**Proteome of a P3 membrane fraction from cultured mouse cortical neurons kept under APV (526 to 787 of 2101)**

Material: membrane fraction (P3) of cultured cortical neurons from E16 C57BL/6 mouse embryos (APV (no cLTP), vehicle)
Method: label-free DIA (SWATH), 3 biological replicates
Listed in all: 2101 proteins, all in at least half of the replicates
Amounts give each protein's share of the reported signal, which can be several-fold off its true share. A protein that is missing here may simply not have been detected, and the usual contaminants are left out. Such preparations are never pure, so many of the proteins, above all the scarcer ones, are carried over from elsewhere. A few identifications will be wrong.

Symbol	Protein	Share (%)	Seen in
Dmxl2	DmX-like protein 2	0.041	3/3
Pcp4	Calmodulin regulator protein PCP4	0.041	3/3
Gdi1	Rab GDP dissociation inhibitor alpha	0.041	3/3
Lrrc47	Leucine-rich repeat-containing protein 47	0.041	3/3
Add3	Gamma-adducin	0.04	3/3
Fscn1	Fascin	0.04	3/3
Bin1	Myc box-dependent-interacting protein 1	0.04	3/3
Vapb	Vesicle-associated membrane protein-associated protein B	0.04	3/3
Tfg	TFG protein	0.04	2/3
Ddx6	Probable ATP-dependent RNA helicase DDX6	0.04	3/3
Vamp3/Vamp2	Vesicle-associated membrane protein 3	0.04	3/3
Atp5f1c	ATP synthase F(1) complex subunit gamma, mitochondrial	0.04	3/3
Aldh2	Aldehyde dehydrogenase, mitochondrial	0.04	3/3
Csnk2b	Casein kinase II subunit beta	0.04	3/3
Gphn	Gephyrin	0.04	3/3
Acsl6	Long-chain-fatty-acid--CoA ligase 6	0.04	3/3
Arf5	ADP-ribosylation factor 5	0.039	3/3
Psmd6	26S proteasome non-ATPase regulatory subunit 6	0.039	3/3
Ank3/Ank2	Ankyrin-3	0.039	3/3
Snca	Alpha-synuclein	0.039	3/3
Eif4h	Eukaryotic translation initiation factor 4H	0.039	3/3
Ddx39b	Spliceosome RNA helicase Ddx39b	0.039	3/3
Wfs1	Wolframin	0.039	3/3
Mapk1	Mitogen-activated protein kinase 1	0.038	3/3
Clasp1/Clasp2	CLIP-associating protein 1	0.038	3/3
Etf1	Eukaryotic peptide chain release factor subunit 1	0.038	3/3
Surf4	Surfeit locus protein 4	0.038	3/3
Tpd52l2	Tumor protein D54	0.038	3/3
Slc32a1	Vesicular inhibitory amino acid transporter	0.038	3/3
Atp2b1	Plasma membrane calcium-transporting ATPase 1	0.038	3/3
Rps15	Small ribosomal subunit protein uS19	0.038	3/3
Cmpk1	UMP-CMP kinase	0.038	3/3
Ruvbl1	RuvB-like 1	0.038	3/3
Sod1	Superoxide dismutase [Cu-Zn]	0.038	3/3
Anxa6	Annexin A6	0.037	3/3
Psmd9	26S proteasome non-ATPase regulatory subunit 9	0.037	3/3
Copb2	Coatomer subunit beta'	0.037	3/3
Ddx1	ATP-dependent RNA helicase DDX1	0.037	3/3
Kif5c	Kinesin heavy chain isoform 5C	0.037	3/3
Cyria	CYFIP-related Rac1 interactor A	0.037	3/3
Eif4b	Eukaryotic translation initiation factor 4B	0.037	3/3
Gnaz	Guanine nucleotide-binding protein G(z) subunit alpha	0.037	3/3
Gm2a	Ganglioside GM2 activator	0.037	3/3
C2cd2l	Phospholipid transfer protein C2CD2L	0.037	2/3
Ipo5	Importin-5	0.037	3/3
Mfge8	Lactadherin	0.037	3/3
Stmn1	Stathmin	0.037	3/3
Add2	Beta-adducin	0.037	3/3
Map2k1	Dual specificity mitogen-activated protein kinase kinase 1	0.037	3/3
Rab3a	Ras-related protein Rab-3A	0.037	3/3
Hspe1	10 kDa heat shock protein, mitochondrial	0.036	3/3
Pfdn6	Prefoldin subunit 6	0.036	3/3
Ganab	Neutral alpha-glucosidase AB	0.036	3/3
Slc6a11	Sodium- and chloride-dependent GABA transporter 3	0.036	3/3
Rufy3	Protein RUFY3	0.036	3/3
Hspa5	Endoplasmic reticulum chaperone BiP	0.036	3/3
Osbpl8	Oxysterol-binding protein-related protein 8	0.036	3/3
Cops8	COP9 signalosome complex subunit 8	0.036	3/3
Cyth2	Cytohesin-2	0.035	3/3
Asrgl1	Isoaspartyl peptidase/L-asparaginase	0.035	3/3
Arl8b	ADP-ribosylation factor-like protein 8B	0.035	3/3
Pafah1b1	Platelet-activating factor acetylhydrolase IB subunit beta	0.035	3/3
Diras2	GTP-binding protein Di-Ras2	0.035	3/3
Hnrnpm	Heterogeneous nuclear ribonucleoprotein M	0.035	3/3
Pfn1	Profilin-1	0.035	3/3
Edc4	Enhancer of mRNA-decapping protein 4	0.035	3/3
Fus	RNA-binding protein FUS	0.035	3/3
Sncb	Beta-synuclein	0.035	3/3
Qars1	Glutamine--tRNA ligase	0.035	3/3
Pdia6	Protein disulfide-isomerase A6	0.035	3/3
Snx3	Sorting nexin-3	0.035	3/3
Camk2g	Calcium/calmodulin-dependent protein kinase type II subunit gamma	0.035	3/3
Bsn	Protein bassoon	0.035	3/3
Slc25a5	ADP/ATP translocase 2	0.035	3/3
Atp1b2	Sodium/potassium-transporting ATPase subunit beta-2	0.035	3/3
Adsl	Adenylosuccinate lyase	0.035	3/3
Pramel15	PRAME like 15	0.035	2/3
Ugp2	UTP--glucose-1-phosphate uridylyltransferase	0.035	3/3
Gsk3b	Glycogen synthase kinase-3 beta	0.035	3/3
Ina	Alpha-internexin	0.035	3/3
Rogdi	Protein rogdi homolog	0.035	3/3
Prkar1a	cAMP-dependent protein kinase type I-alpha regulatory subunit	0.035	3/3
Ctsd	Cathepsin D	0.035	3/3
Lsm4	U6 snRNA-associated Sm-like protein LSm4	0.034	2/3
Arhgef6/Arhgef7	Rho guanine nucleotide exchange factor 6	0.034	3/3
Pcca	Propionyl-CoA carboxylase alpha chain, mitochondrial	0.034	3/3
Fabp5	Fatty acid-binding protein 5	0.034	3/3
Atic	Bifunctional purine biosynthesis protein ATIC	0.034	3/3
Dpp6	A-type potassium channel modulatory protein DPP6	0.034	3/3
Ufd1	Ubiquitin recognition factor in ER-associated degradation protein 1	0.034	3/3
Erlin2	Erlin-2	0.034	3/3
Klc1	Kinesin light chain 1	0.034	3/3
Vps29	Vacuolar protein sorting-associated protein 29	0.034	3/3
Septin5	Septin-5	0.034	3/3
Ntm	Neurotrimin	0.034	3/3
Usp5	Ubiquitin carboxyl-terminal hydrolase 5	0.034	3/3
Esrrb	Steroid hormone receptor ERR2	0.034	3/3
Plpp3	Phospholipid phosphatase 3	0.034	3/3
Ezr	Ezrin	0.033	3/3
Eif3k	Eukaryotic translation initiation factor 3 subunit K	0.033	3/3
Rpl28	Large ribosomal subunit protein eL28	0.033	3/3
Neo1	Neogenin	0.033	3/3
Trappc3	Trafficking protein particle complex subunit 3	0.033	3/3
Nsdhl	Sterol-4-alpha-carboxylate 3-dehydrogenase, decarboxylating	0.033	3/3
Gpd1l	Glycerol-3-phosphate dehydrogenase 1-like protein	0.033	3/3
Cse1l	Exportin-2	0.033	3/3
Gria2	Glutamate receptor 2	0.033	3/3
Fads2	Acyl-CoA 6-desaturase	0.033	3/3
Tmem33	Transmembrane protein 33	0.033	3/3
Abce1	ATP-binding cassette sub-family E member 1	0.033	3/3
Ywhab	14-3-3 protein beta/alpha	0.032	3/3
Napa	Alpha-soluble NSF attachment protein	0.032	2/3
Ap3b2	AP-3 complex subunit beta-2	0.032	3/3
Npepps	Puromycin-sensitive aminopeptidase	0.032	3/3
Bdh1	D-beta-hydroxybutyrate dehydrogenase, mitochondrial	0.032	3/3
Echs1	Enoyl-CoA hydratase, mitochondrial	0.032	3/3
Cadm3	Cell adhesion molecule 3	0.032	3/3
Nars1	Asparagine--tRNA ligase, cytoplasmic	0.032	3/3
Fkbp3	Peptidyl-prolyl cis-trans isomerase FKBP3	0.032	3/3
Capzb	F-actin-capping protein subunit beta	0.032	3/3
Pgm2l1	Glucose 1,6-bisphosphate synthase	0.032	3/3
Necap1	Adaptin ear-binding coat-associated protein 1	0.032	3/3
Psmb7	Proteasome subunit beta type-7	0.032	3/3
Eif2b4	Translation initiation factor eIF2B subunit delta	0.032	3/3
Vti1b	Vesicle transport through interaction with t-SNAREs homolog 1B	0.032	3/3
Strap	Serine-threonine kinase receptor-associated protein	0.032	3/3
Lnpk	Endoplasmic reticulum junction formation protein lunapark	0.032	3/3
Sarm1	NAD(+) hydrolase SARM1	0.032	3/3
Tmem30a	Cell cycle control protein 50A	0.032	3/3
Serpine2	Glia-derived nexin	0.032	3/3
Slc6a17	Sodium-dependent neutral amino acid transporter SLC6A17	0.032	3/3
Gsr	Glutathione reductase, mitochondrial	0.031	3/3
L1cam	Neural cell adhesion molecule L1	0.031	3/3
Srsf7	Serine/arginine-rich splicing factor 7	0.031	3/3
Lrp1	Prolow-density lipoprotein receptor-related protein 1	0.031	3/3
Ddost	Dolichyl-diphosphooligosaccharide--protein glycosyltransferase 48 kDa subunit	0.031	3/3
Ubqln2	Ubiquilin-2	0.031	3/3
Basp1	Brain acid soluble protein 1	0.031	3/3
Huwe1	E3 ubiquitin-protein ligase HUWE1	0.031	3/3
Tufm	Elongation factor Tu, mitochondrial	0.031	3/3
Larp4b	La-related protein 4B	0.031	3/3
Sptbn2	Spectrin beta chain	0.031	3/3
Ube2d2	Ubiquitin-conjugating enzyme E2 D2	0.031	3/3
Gmfb	Glia maturation factor beta	0.031	3/3
Snd1	Staphylococcal nuclease domain-containing protein 1	0.031	3/3
Aldh7a1	Alpha-aminoadipic semialdehyde dehydrogenase	0.031	3/3
Hk1	Hexokinase-1	0.031	3/3
Prmt1	Protein arginine N-methyltransferase 1	0.031	3/3
Rpl38	Large ribosomal subunit protein eL38	0.031	3/3
Lman2	Vesicular integral-membrane protein VIP36	0.031	3/3
Mtor	Serine/threonine-protein kinase mTOR	0.031	3/3
G3bp1	Ras GTPase-activating protein-binding protein 1	0.031	3/3
Cpd	Carboxypeptidase D	0.031	3/3
Gps1	COP9 signalosome complex subunit 1	0.03	3/3
Elavl1	ELAV-like protein 1	0.03	3/3
Add1	Alpha-adducin	0.03	3/3
Vps4b/Vps4a	Vacuolar protein sorting-associated protein 4B	0.03	3/3
Rpl37a	Large ribosomal subunit protein eL43	0.03	3/3
Sv2b	Synaptic vesicle glycoprotein 2B	0.03	3/3
Ppa1	Inorganic pyrophosphatase	0.03	3/3
Cisd1	CDGSH iron-sulfur domain-containing protein 1	0.03	3/3
Sec24c	SEC24 homolog C, COPII coat complex component	0.03	3/3
Slc8a1	Sodium/calcium exchanger 1	0.03	3/3
Twf1	Twinfilin-1	0.03	2/3
Wdr47	WD repeat-containing protein 47	0.03	3/3
Cops2	COP9 signalosome complex subunit 2	0.03	3/3
Hnrnpl	Heterogeneous nuclear ribonucleoprotein L	0.03	3/3
Tpp1	Tripeptidyl-peptidase 1	0.03	3/3
Tardbp	TAR DNA-binding protein 43	0.03	3/3
Tars1	Threonine--tRNA ligase 1, cytoplasmic	0.029	3/3
Hprt1	Hypoxanthine-guanine phosphoribosyltransferase	0.029	3/3
Suclg1	Succinate--CoA ligase [ADP/GDP-forming] subunit alpha, mitochondrial	0.029	3/3
Slc38a3	Sodium-coupled neutral amino acid transporter 3	0.029	3/3
Acaa1a	3-ketoacyl-CoA thiolase A, peroxisomal	0.029	3/3
Cacna2d1	Voltage-dependent calcium channel subunit alpha-2/delta-1	0.029	3/3
Rheb	GTP-binding protein Rheb	0.029	3/3
Ppp2r2a	Serine/threonine-protein phosphatase 2A 55 kDa regulatory subunit B alpha isoform	0.029	3/3
Dnajb4	DnaJ homolog subfamily B member 4	0.029	3/3
Prkca	Protein kinase C alpha type	0.029	3/3
Cyb5r3	NADH-cytochrome b5 reductase 3	0.029	3/3
Anxa7	Annexin A7	0.029	3/3
FAM120A	Constitutive coactivator of PPAR-gamma-like protein 1	0.029	3/3
Ppfia3	Liprin-alpha-3	0.029	3/3
Snrnp200	U5 small nuclear ribonucleoprotein 200 kDa helicase	0.029	3/3
Acyp1	Acylphosphatase-1	0.029	3/3
Prkcg	Protein kinase C gamma type	0.029	3/3
Pitpna	Phosphatidylinositol transfer protein alpha isoform	0.029	3/3
Sec31a	Protein transport protein Sec31A	0.029	3/3
Mtcl3	Microtubule cross-linking factor 3	0.029	3/3
Pdcd6	Programmed cell death protein 6	0.029	3/3
Trappc1	Trafficking protein particle complex subunit 1	0.029	3/3
Scamp5	Secretory carrier-associated membrane protein 5	0.029	3/3
H1-3	Histone H1.3	0.028	2/3
Flot1	Flotillin-1	0.028	3/3
Cdipt	CDP-diacylglycerol--inositol 3-phosphatidyltransferase	0.028	3/3
Map7d1	MAP7 domain-containing protein 1	0.028	3/3
Aldh5a1	Succinate-semialdehyde dehydrogenase, mitochondrial	0.028	3/3
Atxn2l	Ataxin-2-like protein	0.028	2/3
Tprg1l	Tumor protein p63-regulated gene 1-like protein	0.028	3/3
Ctnna2	Catenin alpha-2	0.028	3/3
Qdpr	Dihydropteridine reductase	0.028	3/3
Prkce	Protein kinase C epsilon type	0.028	3/3
Rims1	Regulating synaptic membrane exocytosis protein 1	0.028	3/3
Ckmt1	Creatine kinase U-type, mitochondrial	0.028	3/3
Nav1	Neuron navigator 1	0.028	3/3
Plcb1	1-phosphatidylinositol 4,5-bisphosphate phosphodiesterase beta-1	0.028	3/3
Sfpq	Splicing factor, proline- and glutamine-rich	0.028	2/3
Rabl6	Rab-like protein 6	0.028	3/3
Hspa4l	Heat shock 70 kDa protein 4L	0.028	3/3
Cadps	Calcium-dependent secretion activator 1	0.028	3/3
Wdr77	Methylosome protein WDR77	0.028	3/3
Srm	Spermidine synthase	0.028	3/3
Nrcam	Neuronal cell adhesion molecule	0.028	3/3
Akr1a1	Aldo-keto reductase family 1 member A1	0.027	3/3
Gmps	GMP synthase [glutamine-hydrolyzing]	0.027	3/3
Ndrg4	Protein NDRG4	0.027	3/3
Scarb2	Lysosome membrane protein 2	0.027	3/3
Eif5	Eukaryotic translation initiation factor 5	0.027	2/3
Ola1	Obg-like ATPase 1	0.027	3/3
Rnf14	E3 ubiquitin-protein ligase RNF14	0.027	3/3
Plppr1	Phospholipid phosphatase-related protein type 1	0.027	3/3
Vat1	Synaptic vesicle membrane protein VAT-1 homolog	0.027	3/3
Elp1	Elongator complex protein 1	0.027	3/3
Gys1	Glycogen [starch] synthase, muscle	0.027	3/3
Slc17a7	Vesicular glutamate transporter 1	0.027	2/3
Hsbp1	Heat shock factor-binding protein 1	0.027	3/3
Scyl2	SCY1-like protein 2	0.027	3/3
Eml1	Echinoderm microtubule-associated protein-like 1	0.027	3/3
Hnrnpa3	Heterogeneous nuclear ribonucleoprotein A3	0.027	3/3
Eef1a2	Elongation factor 1-alpha 2	0.027	2/3
Rab2a	Ras-related protein Rab-2A	0.027	3/3
Eif5a	Eukaryotic translation initiation factor 5A-1	0.027	3/3
Cops5	COP9 signalosome complex subunit 5	0.027	3/3
Hars1	Histidine--tRNA ligase, cytoplasmic	0.027	3/3
Actr10	Actin-related protein 10	0.027	3/3
Septin6	Septin-6	0.027	3/3
Tpd52	Tumor protein D52	0.027	3/3
Cept1	Choline/ethanolaminephosphotransferase 1	0.027	3/3
Hpcal4	Hippocalcin-like protein 4	0.027	3/3
Pde2a	cGMP-dependent 3',5'-cyclic phosphodiesterase	0.026	3/3
Ndufa4	Cytochrome c oxidase subunit NDUFA4	0.026	3/3
Prdx5	Peroxiredoxin-5, mitochondrial	0.026	3/3
Pacs1	Phosphofurin acidic cluster sorting protein 1	0.026	3/3
Reep5	Receptor expression-enhancing protein 5	0.026	3/3
Vcpip1	Deubiquitinating protein VCPIP1	0.026	3/3
Caprin1	Caprin-1	0.026	3/3
Hmgcs1	Hydroxymethylglutaryl-CoA synthase, cytoplasmic	0.026	3/3
Hnrnpd	Heterogeneous nuclear ribonucleoprotein D0	0.026	3/3
Dstn	Destrin	0.026	3/3
Camkv	CaM kinase-like vesicle-associated protein	0.026	3/3
Tmem35a	Novel acetylcholine receptor chaperone	0.026	3/3
Copg2/Copg1	Coatomer subunit gamma-2	0.026	3/3
Reep2	Receptor expression-enhancing protein 2	0.026	2/3
Slc7a5	Large neutral amino acids transporter small subunit 1	0.026	3/3
Apoe	Apolipoprotein E	0.026	3/3
Eef1e1	Eukaryotic translation elongation factor 1 epsilon-1	0.026	3/3
Gcn1	Stalled ribosome sensor GCN1	0.026	3/3
Ctnnd2	Catenin delta-2	0.026	3/3
Nceh1	Neutral cholesterol ester hydrolase 1	0.025	3/3
Ppp2r5d	Serine/threonine-protein phosphatase 2A 56 kDa regulatory subunit	0.025	3/3
Hyou1	Hypoxia up-regulated protein 1	0.025	3/3
Cotl1	Coactosin-like protein	0.025	2/3